# Protein content of human HFFF-TERT fibroblasts 2 h after vaccinia virus infection (rows 1–476 of 8093)

Telomerase-immortalized human foreskin fibroblasts were infected with vaccinia virus strain Western Reserve at a multiplicity of 5 and harvested after 2 hours. Vaccinia is a large DNA poxvirus that replicates in the cytoplasm. Its early genes are transcribed from the incoming virion before viral DNA replication, and its intermediate and late genes only afterwards.

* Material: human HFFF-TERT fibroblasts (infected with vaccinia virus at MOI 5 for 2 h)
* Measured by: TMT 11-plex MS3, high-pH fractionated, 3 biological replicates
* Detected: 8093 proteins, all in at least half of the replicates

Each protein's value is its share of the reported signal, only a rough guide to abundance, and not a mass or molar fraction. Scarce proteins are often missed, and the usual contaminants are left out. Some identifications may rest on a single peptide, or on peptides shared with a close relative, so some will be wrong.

Gene	Accession	Name	Share (%)
AHNAK	Q09666	Neuroblast differentiation-associated protein AHNAK	1.3
MYH9	P35579	Myosin-9	0.85
FLNA	P21333	Filamin-A	0.82
PLEC	Q15149	Plectin	0.68
VIM	P08670	Vimentin	0.56
FN1	P02751	Fibronectin	0.45
VCL	P18206	Vinculin	0.35
GAPDH	P04406	Glyceraldehyde-3-phosphate dehydrogenase	0.35
DYNC1H1	Q14204	Cytoplasmic dynein 1 heavy chain 1	0.31
PKM	P14618	Pyruvate kinase PKM	0.27
TUBA1B	P68363	Tubulin alpha-1B chain	0.27
LMNA	P02545	Prelamin-A/C	0.26
TLN1	Q9Y490	Talin-1	0.26
EEF2	P13639	Elongation factor 2	0.25
ACTN1	P12814	Alpha-actinin-1	0.25
HSP90AA1	P07900	Heat shock protein HSP 90-alpha	0.25
ENO1	P06733	Alpha-enolase	0.25
HSPA8	P11142	Heat shock cognate 71 kDa protein	0.23
MAP4	P27816	Microtubule-associated protein 4	0.22
SPTAN1	Q13813	Spectrin alpha chain, non-erythrocytic 1	0.22
MACF1	Q9UPN3	Microtubule-actin cross-linking factor 1, isoforms 1/2/3/4/5	0.21
ANXA6	P08133	Annexin A6	0.2
MYOF	Q9NZM1	Myoferlin	0.2
HSPA5	P11021	Endoplasmic reticulum chaperone BiP	0.2
COL6A3	P12111	Collagen alpha-3(VI) chain	0.2
SPTBN1	Q01082	Spectrin beta chain, non-erythrocytic 1	0.2
DST	Q03001	Dystonin	0.19
MAP1B	P46821	Microtubule-associated protein 1B	0.19
CALD1	Q05682	Caldesmon	0.19
PRKDC	P78527	DNA-dependent protein kinase catalytic subunit	0.18
FLNB	O75369	Filamin-B	0.18
TAGLN	Q01995	Transgelin	0.18
CALR	P27797	Calreticulin	0.18
HSP90B1	P14625	Endoplasmin	0.17
IQGAP1	P46940	Ras GTPase-activating-like protein IQGAP1	0.17
MYH10	P35580	Myosin-10	0.17
RRBP1	Q9P2E9	Ribosome-binding protein 1	0.17
COL1A1	P02452	Collagen alpha-1(I) chain	0.17
SERPINH1	P50454	Serpin H1	0.16
P4HB	P07237	Protein disulfide-isomerase	0.16
THBS1	P07996	Thrombospondin-1	0.16
ACTN4	O43707	Alpha-actinin-4	0.15
ACTB	P60709	Actin, cytoplasmic 1	0.15
HDLBP	Q00341	Vigilin	0.14
TUBB4B	P68371	Tubulin beta-4B chain	0.14
HSP90AB1	P08238	Heat shock protein HSP 90-beta	0.14
CAP1	Q01518	Adenylyl cyclase-associated protein 1	0.14
CLTC	Q00610	Clathrin heavy chain 1	0.14
COL12A1	Q99715	Collagen alpha-1(XII) chain	0.14
ALDOA	P04075	Fructose-bisphosphate aldolase A	0.14
HNRNPM	P52272	Heterogeneous nuclear ribonucleoprotein M	0.14
TUBB3	Q13509	Tubulin beta-3 chain	0.14
MSN	P26038	Moesin	0.14
TAGLN2	P37802	Transgelin-2	0.13
LGALS1	P09382	Galectin-1	0.13
EPRS1	P07814	Bifunctional glutamate/proline--tRNA ligase	0.13
LDHA	P00338	L-lactate dehydrogenase A chain	0.13
LMO7	Q8WWI1	LIM domain only protein 7	0.13
PGK1	P00558	Phosphoglycerate kinase 1	0.13
TPM3	P06753	Tropomyosin alpha-3 chain	0.12
UTRN	P46939	Utrophin	0.12
COL1A2	P08123	Collagen alpha-2(I) chain	0.12
PLS3	P13797	Plastin-3	0.12
HSPA4	P34932	Heat shock 70 kDa protein 4	0.12
PDIA3	P30101	Protein disulfide-isomerase A3	0.12
NCL	P19338	Nucleolin	0.11
STIP1	P31948	Stress-induced-phosphoprotein 1	0.11
HSPD1	P10809	60 kDa heat shock protein, mitochondrial	0.11
CAST	P20810	Calpastatin	0.11
H2BC18	Q5QNW6	Histone H2B type 2-F	0.11
EIF3A	Q14152	Eukaryotic translation initiation factor 3 subunit A	0.11
PDIA4	P13667	Protein disulfide-isomerase A4	0.11
ACLY	P53396	ATP-citrate synthase	0.11
NUMA1	Q14980	Nuclear mitotic apparatus protein 1	0.11
NPM1	P06748	Nucleophosmin	0.11
KTN1	Q86UP2	Kinectin	0.11
GCN1	Q92616	Stalled ribosome sensor GCN1	0.11
ANXA5	P08758	Annexin A5	0.11
HSPA9	P38646	Stress-70 protein, mitochondrial	0.11
TPR	P12270	Nucleoprotein TPR	0.11
LRP1	Q07954	Prolow-density lipoprotein receptor-related protein 1	0.11
RANBP2	P49792	E3 SUMO-protein ligase RanBP2	0.11
PFN1	P07737	Profilin-1	0.1
UBC	P0CG48	Polyubiquitin-C	0.1
MKI67	P46013	Proliferation marker protein Ki-67	0.1
PPIA	P62937	Peptidyl-prolyl cis-trans isomerase A	0.1
RDX	P35241	Radixin	0.1
LASP1	Q14847	LIM and SH3 domain protein 1	0.099
EEA1	Q15075	Early endosome antigen 1	0.099
HNRNPU	Q00839	Heterogeneous nuclear ribonucleoprotein U	0.099
NES	P48681	Nestin	0.097
EHD2	Q9NZN4	EH domain-containing protein 2	0.097
EIF4G1	Q04637	Eukaryotic translation initiation factor 4 gamma 1	0.097
AARS1	P49588	Alanine--tRNA ligase, cytoplasmic	0.097
SEPTIN9	Q9UHD8	Septin-9	0.096
GOLGB1	Q14789	Golgin subfamily B member 1	0.096
UBA1	P22314	Ubiquitin-like modifier-activating enzyme 1	0.096
CKAP4	Q07065	Cytoskeleton-associated protein 4	0.096
ITGB1	P05556	Integrin beta-1	0.095
MYLK	Q15746	Myosin light chain kinase, smooth muscle	0.095
MYH14	Q7Z406	Myosin-14	0.095
ILF3	Q12906	Interleukin enhancer-binding factor 3	0.094
H4C1	P62805	Histone H4	0.094
TKT	P29401	Transketolase	0.094
TPM4	P67936	Tropomyosin alpha-4 chain	0.092
CNN2	Q99439	Calponin-2	0.091
HSPG2	P98160	Basement membrane-specific heparan sulfate proteoglycan core protein	0.09
CNN3	Q15417	Calponin-3	0.09
CALU	O43852	Calumenin	0.09
CCT5	P48643	T-complex protein 1 subunit epsilon	0.089
RPL3	P39023	Large ribosomal subunit protein uL3	0.088
UBR4	Q5T4S7	E3 ubiquitin-protein ligase UBR4	0.088
ATP5F1A	P25705	ATP synthase F(1) complex subunit alpha, mitochondrial	0.088
YWHAE	P62258	14-3-3 protein epsilon	0.088
MYO1C	O00159	Unconventional myosin-Ic	0.087
SND1	Q7KZF4	Staphylococcal nuclease domain-containing protein 1	0.087
SNRNP200	O75643	U5 small nuclear ribonucleoprotein 200 kDa helicase	0.086
CFL1	P23528	Cofilin-1	0.086
PRPF8	Q6P2Q9	Pre-mRNA-processing-splicing factor 8	0.086
FASN	P49327	Fatty acid synthase	0.086
ANXA1	P04083	Annexin A1	0.085
COPA	P53621	Coatomer subunit alpha	0.085
XRCC6	P12956	X-ray repair cross-complementing protein 6	0.085
RPL5	P46777	Large ribosomal subunit protein uL18	0.084
HNRNPK	P61978	Heterogeneous nuclear ribonucleoprotein K	0.084
HSPA1B	P0DMV9	Heat shock 70 kDa protein 1B	0.084
TRIM28	Q13263	Transcription intermediary factor 1-beta	0.083
CFL2	Q9Y281	Cofilin-2	0.083
TPI1	P60174	Triosephosphate isomerase	0.083
MAP1A	P78559	Microtubule-associated protein 1A	0.082
FERMT2	Q96AC1	Fermitin family homolog 2	0.082
RPS3	P23396	Small ribosomal subunit protein uS3	0.082
SFPQ	P23246	Splicing factor, proline- and glutamine-rich	0.082
IPO5	O00410	Importin-5	0.082
CCT8	P50990	T-complex protein 1 subunit theta	0.081
FSCN1	Q16658	Fascin	0.081
NONO	Q15233	Non-POU domain-containing octamer-binding protein	0.079
COPB2	P35606	Coatomer subunit beta'	0.079
XRCC5	P13010	X-ray repair cross-complementing protein 5	0.079
TPM1	P09493	Tropomyosin alpha-1 chain	0.079
CAVIN1	Q6NZI2	Caveolae-associated protein 1	0.079
CCT2	P78371	T-complex protein 1 subunit beta	0.078
LIMA1	Q9UHB6	LIM domain and actin-binding protein 1	0.078
PRDX1	Q06830	Peroxiredoxin-1	0.078
SYNE1	Q8NF91	Nesprin-1	0.078
CANX	P27824	Calnexin	0.077
CCT3	P49368	T-complex protein 1 subunit gamma	0.077
UACA	Q9BZF9	Uveal autoantigen with coiled-coil domains and ankyrin repeats	0.077
HSPB1	P04792	Heat shock protein beta-1	0.077
TNC	P24821	Tenascin	0.076
WDR1	O75083	WD repeat-containing protein 1	0.076
YWHAZ	P63104	14-3-3 protein zeta/delta	0.076
HNRNPA2B1	P22626	Heterogeneous nuclear ribonucleoproteins A2/B1	0.076
HSPH1	Q92598	Heat shock protein 105 kDa	0.075
CLIC4	Q9Y696	Chloride intracellular channel protein 4	0.075
FLII	Q13045	Protein flightless-1 homolog	0.075
GSN	P06396	Gelsolin	0.075
ZYX	Q15942	Zyxin	0.074
TLN2	Q9Y4G6	Talin-2	0.073
LRPPRC	P42704	Leucine-rich PPR motif-containing protein, mitochondrial	0.073
MARCKS	P29966	Myristoylated alanine-rich C-kinase substrate	0.073
PRRC2C	Q9Y520	Protein PRRC2C	0.072
TARS1	P26639	Threonine--tRNA ligase 1, cytoplasmic	0.072
CAND1	Q86VP6	Cullin-associated NEDD8-dissociated protein 1	0.072
HNRNPL	P14866	Heterogeneous nuclear ribonucleoprotein L	0.071
CCT4	P50991	T-complex protein 1 subunit delta	0.071
YARS1	P54577	Tyrosine--tRNA ligase, cytoplasmic	0.071
MVP	Q14764	Major vault protein	0.071
COPB1	P53618	Coatomer subunit beta	0.07
DPYSL2	Q16555	Dihydropyrimidinase-related protein 2	0.069
DDX21	Q9NR30	Nucleolar RNA helicase 2	0.069
GARS1	P41250	Glycine--tRNA ligase	0.069
COPG1	Q9Y678	Coatomer subunit gamma-1	0.069
SMC1A	Q14683	Structural maintenance of chromosomes protein 1A	0.068
NME2	P22392	Nucleoside diphosphate kinase B	0.068
P4HA1	P13674	Prolyl 4-hydroxylase subunit alpha-1	0.068
GDI2	P50395	Rab GDP dissociation inhibitor beta	0.068
PGAM1	P18669	Phosphoglycerate mutase 1	0.068
GANAB	Q14697	Neutral alpha-glucosidase AB	0.067
KIF5B	P33176	Kinesin-1 heavy chain	0.067
TALDO1	P37837	Transaldolase	0.067
PA2G4	Q9UQ80	Proliferation-associated protein 2G4	0.067
CORO1C	Q9ULV4	Coronin-1C	0.067
SEPTIN2	Q15019	Septin-2	0.067
PABPC1	P11940	Polyadenylate-binding protein 1	0.067
COL3A1	P02461	Collagen alpha-1(III) chain	0.067
GOLGA4	Q13439	Golgin subfamily A member 4	0.066
RPN1	P04843	Dolichyl-diphosphooligosaccharide--protein glycosyltransferase subunit 1	0.066
DHX9	Q08211	ATP-dependent RNA helicase A	0.066
EIF2S2	P20042	Eukaryotic translation initiation factor 2 subunit 2	0.066
ROCK2	O75116	Rho-associated protein kinase 2	0.065
PSMD2	Q13200	26S proteasome non-ATPase regulatory subunit 2	0.065
LMNB1	P20700	Lamin-B1	0.065
GSPT1	P15170	Eukaryotic peptide chain release factor GTP-binding subunit ERF3A	0.065
NAA15	Q9BXJ9	N-alpha-acetyltransferase 15, NatA auxiliary subunit	0.065
MTHFD1	P11586	C-1-tetrahydrofolate synthase, cytoplasmic	0.065
HNRNPR	O43390	Heterogeneous nuclear ribonucleoprotein R	0.065
DSTN	P60981	Destrin	0.064
EIF5B	O60841	Eukaryotic translation initiation factor 5B	0.064
NEXN	Q0ZGT2	Nexilin	0.064
HNRNPUL2	Q1KMD3	Heterogeneous nuclear ribonucleoprotein U-like protein 2	0.064
HADHA	P40939	Trifunctional enzyme subunit alpha, mitochondrial	0.064
ATP2A2	P16615	Sarcoplasmic/endoplasmic reticulum calcium ATPase 2	0.063
IMMT	Q16891	MICOS complex subunit MIC60	0.063
CLIP1	P30622	CAP-Gly domain-containing linker protein 1	0.063
LMNB2	Q03252	Lamin-B2	0.063
ARCN1	P48444	Coatomer subunit delta	0.063
HNRNPA3	P51991	Heterogeneous nuclear ribonucleoprotein A3	0.063
EPB41L2	O43491	Band 4.1-like protein 2	0.063
UGDH	O60701	UDP-glucose 6-dehydrogenase	0.062
PPP1R12A	O14974	Protein phosphatase 1 regulatory subunit 12A	0.062
PLOD2	O00469	Procollagen-lysine,2-oxoglutarate 5-dioxygenase 2	0.062
TCOF1	Q13428	Treacle protein	0.062
CD44	P16070	CD44 antigen	0.062
PRDX6	P30041	Peroxiredoxin-6	0.062
CUL4B	Q13620	Cullin-4B	0.061
COL6A1	P12109	Collagen alpha-1(VI) chain	0.061
VCP	P55072	Transitional endoplasmic reticulum ATPase	0.061
FKBP10	Q96AY3	Peptidyl-prolyl cis-trans isomerase FKBP10	0.061
IARS1	P41252	Isoleucine--tRNA ligase, cytoplasmic	0.061
CKAP5	Q14008	Cytoskeleton-associated protein 5	0.061
PSMD1	Q99460	26S proteasome non-ATPase regulatory subunit 1	0.061
TCP1	P17987	T-complex protein 1 subunit alpha	0.061
AP2B1	P63010	AP-2 complex subunit beta	0.061
RPS2	P15880	Small ribosomal subunit protein uS5	0.061
PARP1	P09874	Poly [ADP-ribose] polymerase 1	0.061
LMOD1	P29536	Leiomodin-1	0.06
CTNND1	O60716	Catenin delta-1	0.06
EEF1D	P29692	Elongation factor 1-delta	0.06
SEC31A	O94979	Protein transport protein Sec31A	0.06
UBA6	A0AVT1	Ubiquitin-like modifier-activating enzyme 6	0.06
COL6A2	P12110	Collagen alpha-2(VI) chain	0.06
HYOU1	Q9Y4L1	Hypoxia up-regulated protein 1	0.06
LARS1	Q9P2J5	Leucine--tRNA ligase, cytoplasmic	0.06
ATP2B1	P20020	Plasma membrane calcium-transporting ATPase 1	0.06
TNKS1BP1	Q9C0C2	182 kDa tankyrase-1-binding protein	0.06
DPYSL3	Q14195	Dihydropyrimidinase-related protein 3	0.059
ITGA1	P56199	Integrin alpha-1	0.059
PPIB	P23284	Peptidyl-prolyl cis-trans isomerase B	0.059
MYL6	P60660	Myosin light polypeptide 6	0.059
HK1	P19367	Hexokinase-1	0.059
LUZP1	Q86V48	Leucine zipper protein 1	0.059
RPL7A	P62424	Large ribosomal subunit protein eL8	0.059
EEF1G	P26641	Elongation factor 1-gamma	0.059
CCT7	Q99832	T-complex protein 1 subunit eta	0.059
SMC2	O95347	Structural maintenance of chromosomes protein 2	0.059
LAMC1	P11047	Laminin subunit gamma-1	0.058
DDX3X	O00571	ATP-dependent RNA helicase DDX3X	0.058
FHL1	Q13642	Four and a half LIM domains protein 1	0.058
UCHL1	P09936	Ubiquitin carboxyl-terminal hydrolase isozyme L1	0.058
H3C1	P68431	Histone H3.1	0.058
DDX17	Q92841	Probable ATP-dependent RNA helicase DDX17	0.058
CNN1	P51911	Calponin-1	0.058
NASP	P49321	Nuclear autoantigenic sperm protein	0.057
KHSRP	Q92945	Far upstream element-binding protein 2	0.057
USP9X	Q93008	Ubiquitin carboxyl-terminal hydrolase 9X	0.057
FBN2	P35556	Fibrillin-2	0.057
MATR3	P43243	Matrin-3	0.057
RPL4	P36578	Large ribosomal subunit protein uL4	0.057
RAI14	Q9P0K7	Ankycorbin	0.057
SMC4	Q9NTJ3	Structural maintenance of chromosomes protein 4	0.057
PDCD6IP	Q8WUM4	Programmed cell death 6-interacting protein	0.057
LAMB1	P07942	Laminin subunit beta-1	0.057
EIF4B	P23588	Eukaryotic translation initiation factor 4B	0.056
PFKP	Q01813	ATP-dependent 6-phosphofructokinase, platelet type	0.056
PCNA	P12004	Proliferating cell nuclear antigen	0.056
ILK	Q13418	Scaffold protein ILK	0.056
UGP2	Q16851	UTP--glucose-1-phosphate uridylyltransferase	0.056
P4HA2	O15460	Prolyl 4-hydroxylase subunit alpha-2	0.056
DDB1	Q16531	DNA damage-binding protein 1	0.056
ITGAV	P06756	Integrin alpha-V	0.056
GOLGA3	Q08378	Golgin subfamily A member 3	0.056
SYNCRIP	O60506	Heterogeneous nuclear ribonucleoprotein Q	0.055
RPS10	P46783	Small ribosomal subunit protein eS10	0.055
TRIO	O75962	Triple functional domain protein	0.055
TRIP11	Q15643	Thyroid receptor-interacting protein 11	0.055
MYH11	P35749	Myosin-11	0.055
PRKCSH	P14314	Glucosidase 2 subunit beta	0.055
MYL12B	O14950	Myosin regulatory light chain 12B	0.054
PHGDH	O43175	D-3-phosphoglycerate dehydrogenase	0.054
PDLIM7	Q9NR12	PDZ and LIM domain protein 7	0.054
TOP2B	Q02880	DNA topoisomerase 2-beta	0.054
ATP5F1B	P06576	ATP synthase F(1) complex subunit beta, mitochondrial	0.054
TPM2	P07951	Tropomyosin beta chain	0.054
IGF2R	P11717	Cation-independent mannose-6-phosphate receptor	0.054
ADAR	P55265	Double-stranded RNA-specific adenosine deaminase	0.054
HUWE1	Q7Z6Z7	E3 ubiquitin-protein ligase HUWE1	0.054
SMC3	Q9UQE7	Structural maintenance of chromosomes protein 3	0.053
LDHB	P07195	L-lactate dehydrogenase B chain	0.053
TXNRD1	Q16881	Thioredoxin reductase 1, cytoplasmic	0.053
CLIC1	O00299	Chloride intracellular channel protein 1	0.053
SLK	Q9H2G2	STE20-like serine/threonine-protein kinase	0.053
TUBB6	Q9BUF5	Tubulin beta-6 chain	0.053
PALM2AKAP2	Q9Y2D5	PALM2-AKAP2 fusion protein	0.053
SF3B2	Q13435	Splicing factor 3B subunit 2	0.053
RARS1	P54136	Arginine--tRNA ligase, cytoplasmic	0.053
PPP2R1A	P30153	Serine/threonine-protein phosphatase 2A 65 kDa regulatory subunit A alpha isoform	0.053
TPT1	P13693	Translationally-controlled tumor protein	0.053
EZR	P15311	Ezrin	0.052
GSTP1	P09211	Glutathione S-transferase P	0.052
PYGB	P11216	Glycogen phosphorylase, brain form	0.052
CTNNA1	P35221	Catenin alpha-1	0.052
AP2A1	O95782	AP-2 complex subunit alpha-1	0.052
FHL2	Q14192	Four and a half LIM domains protein 2	0.052
LPP	Q93052	Lipoma-preferred partner	0.052
MDH2	P40926	Malate dehydrogenase, mitochondrial	0.052
CSPG4	Q6UVK1	Chondroitin sulfate proteoglycan 4	0.052
RPS9	P46781	Small ribosomal subunit protein uS4	0.052
RBMX	P38159	RNA-binding motif protein, X chromosome	0.052
ADH5	P11766	Alcohol dehydrogenase class-3	0.052
MPRIP	Q6WCQ1	Myosin phosphatase Rho-interacting protein	0.051
EIF3CL	B5ME19	Eukaryotic translation initiation factor 3 subunit C-like protein	0.051
FBN1	P35555	Fibrillin-1	0.051
TJP1	Q07157	Tight junction protein 1	0.051
MYO1B	O43795	Unconventional myosin-Ib	0.051
UGGT1	Q9NYU2	UDP-glucose:glycoprotein glucosyltransferase 1	0.051
FUBP1	Q96AE4	Far upstream element-binding protein 1	0.051
AKAP12	Q02952	A-kinase anchor protein 12	0.05
PABPC4	Q13310	Polyadenylate-binding protein 4	0.05
TP53BP1	Q12888	TP53-binding protein 1	0.05
CSDE1	O75534	Cold shock domain-containing protein E1	0.05
FKBP4	Q02790	Peptidyl-prolyl cis-trans isomerase FKBP4	0.05
NSF	P46459	Vesicle-fusing ATPase	0.05
LRRFIP1	Q32MZ4	Leucine-rich repeat flightless-interacting protein 1	0.05
RAD50	Q92878	DNA repair protein RAD50	0.05
SSB	P05455	Lupus La protein	0.05
SF3B1	O75533	Splicing factor 3B subunit 1	0.05
ATIC	P31939	Bifunctional purine biosynthesis protein ATIC	0.05
RPS3A	P61247	Small ribosomal subunit protein eS1	0.05
ANXA2	P07355	Annexin A2	0.049
FAT1	Q14517	Protocadherin Fat 1	0.049
YWHAQ	P27348	14-3-3 protein theta	0.049
GLUD1	P00367	Glutamate dehydrogenase 1, mitochondrial	0.049
COL5A1	P20908	Collagen alpha-1(V) chain	0.049
SUPT16H	Q9Y5B9	FACT complex subunit SPT16	0.049
PLIN3	O60664	Perilipin-3	0.049
CAD	P27708	Multifunctional protein CAD	0.049
KLC1	Q07866	Kinesin light chain 1	0.049
GDI1	P31150	Rab GDP dissociation inhibitor alpha	0.049
WARS1	P23381	Tryptophan--tRNA ligase, cytoplasmic	0.048
KPNB1	Q14974	Importin subunit beta-1	0.048
RPL8	P62917	Large ribosomal subunit protein uL2	0.048
FH	P07954	Fumarate hydratase, mitochondrial	0.048
DBN1	Q16643	Drebrin	0.048
COL5A2	P05997	Collagen alpha-2(V) chain	0.048
ANPEP	P15144	Aminopeptidase N	0.048
MIA3	Q5JRA6	Transport and Golgi organization protein 1 homolog	0.048
ALDH1L2	Q3SY69	Mitochondrial 10-formyltetrahydrofolate dehydrogenase	0.048
DDX1	Q92499	ATP-dependent RNA helicase DDX1	0.048
ACADVL	P49748	Very long-chain specific acyl-CoA dehydrogenase, mitochondrial	0.048
HNRNPC	P07910	Heterogeneous nuclear ribonucleoproteins C1/C2	0.048
CAPN2	P17655	Calpain-2 catalytic subunit	0.048
NUDC	Q9Y266	Nuclear migration protein nudC	0.048
GFPT1	Q06210	Glutamine--fructose-6-phosphate aminotransferase [isomerizing] 1	0.048
PDLIM1	O00151	PDZ and LIM domain protein 1	0.048
PSMC2	P35998	26S proteasome regulatory subunit 7	0.048
RPL7	P18124	Large ribosomal subunit protein uL30	0.048
PALLD	Q8WX93	Palladin	0.047
HMGB1	P09429	High mobility group protein B1	0.047
EIF4A2	Q14240	Eukaryotic initiation factor 4A-II	0.047
G6PD	P11413	Glucose-6-phosphate 1-dehydrogenase	0.047
SRP54	P61011	Signal recognition particle subunit SRP54	0.047
TOP1	P11387	DNA topoisomerase 1	0.047
SRRT	Q9BXP5	Serrate RNA effector molecule homolog	0.047
UPF1	Q92900	Regulator of nonsense transcripts 1	0.047
TFRC	P02786	Transferrin receptor protein 1	0.047
USO1	O60763	General vesicular transport factor p115	0.047
SF3B3	Q15393	Splicing factor 3B subunit 3	0.047
MCM3	P25205	DNA replication licensing factor MCM3	0.047
TUFM	P49411	Elongation factor Tu, mitochondrial	0.047
ANLN	Q9NQW6	Anillin	0.047
HNRNPA1	P09651	Heterogeneous nuclear ribonucleoprotein A1	0.047
DHX15	O43143	ATP-dependent RNA helicase DHX15	0.047
DARS1	P14868	Aspartate--tRNA ligase, cytoplasmic	0.046
RECQL	P46063	ATP-dependent DNA helicase Q1	0.046
PAPSS2	O95340	Bifunctional 3'-phosphoadenosine 5'-phosphosulfate synthase 2	0.046
ACIN1	Q9UKV3	Apoptotic chromatin condensation inducer in the nucleus	0.046
CSE1L	P55060	Exportin-2	0.046
YWHAH	Q04917	14-3-3 protein eta	0.046
DCTN1	Q14203	Dynactin subunit 1	0.045
NARS1	O43776	Asparagine--tRNA ligase, cytoplasmic	0.045
PSMC3	P17980	26S proteasome regulatory subunit 6A	0.045
HSPA2	P54652	Heat shock-related 70 kDa protein 2	0.045
DNMT1	P26358	DNA (cytosine-5)-methyltransferase 1	0.045
SEPTIN7	Q16181	Septin-7	0.045
RNF213	Q63HN8	E3 ubiquitin-protein ligase RNF213	0.045
HECTD1	Q9ULT8	E3 ubiquitin-protein ligase HECTD1	0.045
PSMD12	O00232	26S proteasome non-ATPase regulatory subunit 12	0.045
DDX5	P17844	Probable ATP-dependent RNA helicase DDX5	0.045
ALCAM	Q13740	CD166 antigen	0.045
BZW1	Q7L1Q6	eIF5-mimic protein 2	0.045
EIF5A	P63241	Eukaryotic translation initiation factor 5A-1	0.045
RPL13A	P40429	Large ribosomal subunit protein uL13	0.045
ILF2	Q12905	Interleukin enhancer-binding factor 2	0.045
S100A6	P06703	Protein S100-A6	0.044
EIF3B	P55884	Eukaryotic translation initiation factor 3 subunit B	0.044
SMARCC2	Q8TAQ2	SWI/SNF complex subunit SMARCC2	0.044
ASNS	P08243	Asparagine synthetase [glutamine-hydrolyzing]	0.044
CARS1	P49589	Cysteine--tRNA ligase, cytoplasmic	0.044
IFI16	Q16666	Gamma-interferon-inducible protein 16	0.044
ROCK1	Q13464	Rho-associated protein kinase 1	0.044
EFTUD2	Q15029	116 kDa U5 small nuclear ribonucleoprotein component	0.044
AP3B1	O00203	AP-3 complex subunit beta-1	0.044
CAV1	Q03135	Caveolin-1	0.044
USP5	P45974	Ubiquitin carboxyl-terminal hydrolase 5	0.044
RPL18A	Q02543	Large ribosomal subunit protein eL20	0.044
TXNDC5	Q8NBS9	Thioredoxin domain-containing protein 5	0.043
ASPH	Q12797	Aspartyl/asparaginyl beta-hydroxylase	0.043
EIF4G2	P78344	Eukaryotic translation initiation factor 4 gamma 2	0.043
RACK1	P63244	Small ribosomal subunit protein RACK1	0.043
ACTR3	P61158	Actin-related protein 3	0.043
RPL23	P62829	Large ribosomal subunit protein uL14	0.043
NUP214	P35658	Nuclear pore complex protein Nup214	0.043
GLG1	Q92896	Golgi apparatus protein 1	0.043
RPL13	P26373	Large ribosomal subunit protein eL13	0.043
PPFIBP1	Q86W92	Liprin-beta-1	0.043
THRAP3	Q9Y2W1	Thyroid hormone receptor-associated protein 3	0.043
MCM6	Q14566	DNA replication licensing factor MCM6	0.043
RPS6	P62753	Small ribosomal subunit protein eS6	0.043
RPL35A	P18077	Large ribosomal subunit protein eL33	0.043
PRPF6	O94906	Pre-mRNA-processing factor 6	0.043
ECPAS	Q5VYK3	Proteasome adapter and scaffold protein ECM29	0.043
MYO9B	Q13459	Unconventional myosin-IXb	0.042
AHCTF1	Q8WYP5	Protein ELYS	0.042
MXRA5	Q9NR99	Matrix-remodeling-associated protein 5	0.042
PPP1CA	P62136	Serine/threonine-protein phosphatase PP1-alpha catalytic subunit	0.042
NIBAN1	Q9BZQ8	Protein Niban 1	0.042
IKBIP	Q70UQ0	Inhibitor of nuclear factor kappa-B kinase-interacting protein	0.042
SPAG9	O60271	C-Jun-amino-terminal kinase-interacting protein 4	0.042
ACSL3	O95573	Fatty acid CoA ligase Acsl3	0.042
NNT	Q13423	NAD(P) transhydrogenase, mitochondrial	0.042
YWHAG	P61981	14-3-3 protein gamma	0.042
CTTN	Q14247	Src substrate cortactin	0.042
RPS16	P62249	Small ribosomal subunit protein uS9	0.042
BASP1	P80723	Brain acid soluble protein 1	0.042
USP14	P54578	Ubiquitin carboxyl-terminal hydrolase 14	0.042
SERBP1	Q8NC51	SERPINE1 mRNA-binding protein 1	0.042
TGM2	P21980	Protein-glutamine gamma-glutamyltransferase 2	0.042
SRRM2	Q9UQ35	Serine/arginine repetitive matrix protein 2	0.042
CCT6A	P40227	T-complex protein 1 subunit zeta	0.041
PTK7	Q13308	Inactive tyrosine-protein kinase 7	0.041
RPL31	P62899	Large ribosomal subunit protein eL31	0.041
MCM4	P33991	DNA replication licensing factor MCM4	0.041
ARPC3	O15145	Actin-related protein 2/3 complex subunit 3	0.041
GMPS	P49915	GMP synthase [glutamine-hydrolyzing]	0.041
VDAC1	P21796	Non-selective voltage-gated ion channel VDAC1	0.041
ATP1A1	P05023	Sodium/potassium-transporting ATPase subunit alpha-1	0.041
H1-5	P16401	Histone H1.5	0.041
EIF2S3	P41091	Eukaryotic translation initiation factor 2 subunit 3	0.041
ARHGDIA	P52565	Rho GDP-dissociation inhibitor 1	0.041
RPL9	P32969	Large ribosomal subunit protein uL6	0.041
TNS3	Q68CZ2	Tensin-3	0.041
ARHGEF2	Q92974	Rho guanine nucleotide exchange factor 2	0.041
NPEPPS	P55786	Puromycin-sensitive aminopeptidase	0.041
RPL10A	P62906	Large ribosomal subunit protein uL1	0.041
IMPDH2	P12268	Inosine-5'-monophosphate dehydrogenase 2	0.041
NUP153	P49790	Nuclear pore complex protein Nup153	0.04
RTCB	Q9Y3I0	RNA-splicing ligase RtcB homolog	0.04
RPL21	P46778	Large ribosomal subunit protein eL21	0.04
AHCY	P23526	Adenosylhomocysteinase	0.04
LTBP1	Q14766	Latent-transforming growth factor beta-binding protein 1	0.04
TPP2	P29144	Tripeptidyl-peptidase 2	0.04
HDGF	P51858	Hepatoma-derived growth factor	0.04
RPLP0	P05388	Large ribosomal subunit protein uL10	0.04
ALDH18A1	P54886	Delta-1-pyrroline-5-carboxylate synthase	0.04
XPO1	O14980	Exportin-1	0.04
VASP	P50552	Vasodilator-stimulated phosphoprotein	0.04
BCAP31	P51572	B-cell receptor-associated protein 31	0.04
TNPO1	Q92973	Transportin-1	0.04
RPL10	P27635	Large ribosomal subunit protein uL16	0.04
SYNE2	Q8WXH0	Nesprin-2	0.04
AKR1B1	P15121	Aldo-keto reductase family 1 member B1	0.039
PSMC5	P62195	26S proteasome regulatory subunit 8	0.039
PNN	Q9H307	Pinin	0.039
AKAP13	Q12802	A-kinase anchor protein 13	0.039
CAPZB	P47756	F-actin-capping protein subunit beta	0.039

This early after infection, the most abundant proteins are still the host cytoskeletal, chaperone and matrix proteins typical of fibroblasts. No viral protein ranks near the top.